Negative-ion lipidome of the canine osteosarcoma cell line D17 [1-153 of 307]

D17 is a widely used canine osteosarcoma cell line. Cultured cells were extracted with a methyl-tert-butyl ether method and analysed by reversed-phase LC-MS in negative ion mode to catalogue phospholipids and free fatty acids. The profiling belongs to a survey of canine cancer lines for lipid features, such as polyunsaturated acyl chains, that may predict sensitivity to ferroptosis.

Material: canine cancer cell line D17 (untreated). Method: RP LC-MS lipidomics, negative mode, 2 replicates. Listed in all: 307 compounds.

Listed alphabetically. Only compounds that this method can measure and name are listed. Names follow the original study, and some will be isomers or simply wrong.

compound	seen in
CL 16:0_16:1_16:1_18:1 (tentative)	2/2
CL 16:0_16:1_18:1_18:1	2/2
CL 16:0_16:1_18:1_20:4 (tentative)	2/2
CL 16:0_18:0_18:1_18:1	1/2
CL 16:0_18:1_18:1_18:1	2/2
CL 16:0_18:1_18:1_20:4 (tentative)	2/2
CL 16:1_16:1_16:1_18:1 (tentative)	2/2
CL 16:1_16:1_18:1_18:1	2/2
CL 16:1_16:1_18:1_18:2	2/2
CL 16:1_16:1_18:1_20:4 (tentative)	2/2
CL 16:1_16:1_18:1_22:4 (tentative)	2/2
CL 16:1_18:1_18:1_18:1	2/2
CL 16:1_18:1_18:1_18:2	2/2
CL 16:1_18:1_18:2_18:2	2/2
CL 16:1_18:1_18:2_20:4	2/2
CL 18:0_18:1_18:1_18:1 (tentative)	2/2
CL 18:1_18:1_18:1_18:1	2/2
CL 18:1_18:1_18:1_18:2	2/2
CL 18:1_18:1_18:1_20:4 (tentative)	2/2
CL 18:1_18:1_18:2_18:2	2/2
CL 18:1_18:1_18:2_20:4 (tentative)	2/2
CL 18:1_18:2_18:2_18:2	2/2
Eicosatrienoic acid	2/2
FA 16:1	2/2
FA 18:1	2/2
LPC 16:0	2/2
LPC 16:1	2/2
LPC 18:0	2/2
LPC 18:1	2/2
LPE 16:0	2/2
LPE 16:1	2/2
LPE 18:0	2/2
LPE 18:1	2/2
LPE 20:2	2/2
LPE 20:4	2/2
LPE 22:4	2/2
LPE 22:5	2/2
LPE O-18:1	2/2
LPE P-16:0	2/2
LPE P-20:0	2/2
LPG 16:0	2/2
LPG 18:1	2/2
LPG 22:6	2/2
LPI 18:0	2/2
LPI 18:1	2/2
LPI 20:3	2/2
LPI 20:4	2/2
LPS 18:1	2/2
Palmitic acid	2/2
PC 14:0_14:0	2/2
PC 14:0_16:0	2/2
PC 14:0_16:1	2/2
PC 14:1_16:1	2/2
PC 14:1_20:4	2/2
PC 15:0_16:1	2/2
PC 15:1_16:1	2/2
PC 15:1_18:2	2/2
PC 16:0_16:0	2/2
PC 16:0_16:1	2/2
PC 16:0_17:1	2/2
PC 16:0_18:0	2/2
PC 16:0_18:1	2/2
PC 16:0_18:3	2/2
PC 16:0_20:0	2/2
PC 16:0_20:3	2/2
PC 16:0_20:4	2/2
PC 16:0_20:5	2/2
PC 16:0_22:1	2/2
PC 16:0_22:6	2/2
PC 16:0_24:1	2/2
PC 16:1_16:1	2/2
PC 16:1_17:1	2/2
PC 16:1_18:1	2/2
PC 16:1_18:2	2/2
PC 16:1_18:3	2/2
PC 16:1_20:4	2/2
PC 16:1_20:5	2/2
PC 16:1_22:6	2/2
PC 17:0_18:0	2/2
PC 17:1_18:1	2/2
PC 17:1_20:2	2/2
PC 18:0_18:1	2/2
PC 18:0_18:3	2/2
PC 18:0_18:4	2/2
PC 18:0_20:4	2/2
PC 18:0_20:5	2/2
PC 18:0_22:3	2/2
PC 18:0_22:4	2/2
PC 18:0_22:5	2/2
PC 18:0_22:6	2/2
PC 18:0_24:4	2/2
PC 18:1_18:1	2/2
PC 18:1_18:2	2/2
PC 18:1_19:0	2/2
PC 18:1_19:1	2/2
PC 18:1_20:1	2/2
PC 18:1_20:2	2/2
PC 18:1_20:4	2/2
PC 18:1_20:5	2/2
PC 18:1_22:1	2/2
PC 18:1_22:2	2/2
PC 18:1_22:4	2/2
PC 18:1_22:5	2/2
PC 18:1_22:6	2/2
PC 18:1_24:0	2/2
PC 18:1_24:1	2/2
PC 18:1_24:2	2/2
PC 19:0_20:2	2/2
PC 20:1_20:3	2/2
PC 20:3_20:4	2/2
PC 20:4_20:4	2/2
PC O-16:0/14:0	2/2
PC O-16:0/16:0	2/2
PC O-16:0/16:1	2/2
PC O-16:0/20:4	2/2
PC O-16:0/22:1	2/2
PC O-16:1/18:1	2/2
PC O-18:0/16:0	2/2
PC O-18:0/18:1	2/2
PC O-18:0/20:4	2/2
PC O-18:0/22:1	2/2
PC O-18:0/22:4	2/2
PC O-18:1/16:0	2/2
PC O-18:1/16:1	2/2
PC O-18:1/20:4	2/2
PC O-20:0/16:0	2/2
PC O-22:0/16:0	2/2
PC P-16:0/20:4	2/2
PC P-16:1/18:1	2/2
PC P-16:1/20:4	2/2
PC P-16:1/22:4	2/2
PC P-18:1/20:4	2/2
PE 14:0_16:1	2/2
PE 14:0_20:4	2/2
PE 16:0_16:1	2/2
PE 16:0_17:1	2/2
PE 16:0_18:0	2/2
PE 16:0_18:1	2/2
PE 16:0_18:3	2/2
PE 16:0_20:3	2/2
PE 16:0_20:4	2/2
PE 16:0_20:5	2/2
PE 16:0_22:6	2/2
PE 16:1_16:1	2/2
PE 16:1_17:1	2/2
PE 16:1_18:1	2/2
PE 16:1_18:2	2/2
PE 16:1_20:3	2/2
PE 16:1_20:4	2/2
PE 16:1_22:5	1/2
PE 16:1_22:6	2/2
PE 17:0_18:0	2/2
PE 17:0_20:3	2/2

Cardiolipins, the signature lipid of the inner mitochondrial membrane, are well represented, many carrying 16:1 and 18:1 chains. Arachidonoyl (20:4) and docosahexaenoyl (22:6) chains occur across PC, PE, PI and PS, and these polyunsaturated species are the main substrates for the lipid peroxidation behind ferroptosis.